# DCX-reporter-positive versus negative cells from human cerebral organoids, time point 3

Human cerebral organoids bearing a yellow fluorescent reporter for doublecortin (DCX), a marker of immature migrating neurons, were dissociated and flow-sorted at the latest of three sampling times. Reporter-positive cells were compared with reporter-negative cells by label-free proteomics.

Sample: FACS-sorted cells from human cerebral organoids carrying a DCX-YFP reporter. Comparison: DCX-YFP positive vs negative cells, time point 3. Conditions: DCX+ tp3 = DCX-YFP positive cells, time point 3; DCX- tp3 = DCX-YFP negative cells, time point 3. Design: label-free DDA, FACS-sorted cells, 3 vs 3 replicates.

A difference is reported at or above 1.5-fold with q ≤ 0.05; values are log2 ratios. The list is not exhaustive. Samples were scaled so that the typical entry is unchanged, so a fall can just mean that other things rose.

Of 1589 proteins compared, 16 were higher and 18 lower in “DCX+ tp3” than in “DCX- tp3”.

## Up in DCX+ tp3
INA [Q16352]: +4.9; DCX [O43602]: +4.2; ELAVL4 [P26378]: +3.9; TAGLN3 [Q9UI15]: +3.5; CRABP1 [P29762]: +3.0; MRPL15 [Q9P015]: +2.8; TUBB3 [Q13509]: +2.6; CRMP1 [Q14194]: +2.5; NCAM1 [P13591]: +2.1; DPYSL4 [O14531]: +1.9; TUBB2A [Q13885]: +1.9; DPYSL3 [Q14195]: +1.7; MAP1LC3B/MAP1LC3B2 [Q9GZQ8]: +1.6; ENO2 [P09104]: +1.6; MAP1B [P46821]: +1.1; TUBA1A/TUBA3D/TUBA3C [Q71U36]: +0.9.

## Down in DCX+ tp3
KRT18 [P05783]: -3.8; ANXA4 [P09525]: -3.3; TFRC [P02786]: -2.9; HACD3 [Q9P035]: -2.9; ANXA1 [P04083]: -2.6; PDHB [P11177]: -2.4; MYH9 [P35579]: -1.0.

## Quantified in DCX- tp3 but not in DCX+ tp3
KRT19 [P08727]: 3/3 replicates; FABP1 [P07148]: 3/3 replicates; AGR2 [O95994]: 3/3 replicates; LGALS4 [P56470]: 3/3 replicates; FAF2 [Q96CS3]: 3/3 replicates; LGALS3BP [Q08380]: 3/3 replicates; MYH14 [Q7Z406]: 3/3 replicates; PDCD4 [Q53EL6]: 3/3 replicates; P4HA2 [O15460]: 3/3 replicates; GCN1 [Q92616]: 3/3 replicates; HEBP2 [Q9Y5Z4]: 3/3 replicates.

DCX, alpha-internexin, ELAVL4, beta-III tubulin and gamma-enolase are higher in the positive cells, a typical young-neuron signature. Keratins 18 and 19, liver fatty acid-binding protein, AGR2 and galectin-4 are found only or mainly in the negative cells, pointing to gut-like epithelial tissue that can arise off-target in organoids. Much of the lower side therefore reflects that non-neural contaminant rather than neural precursors.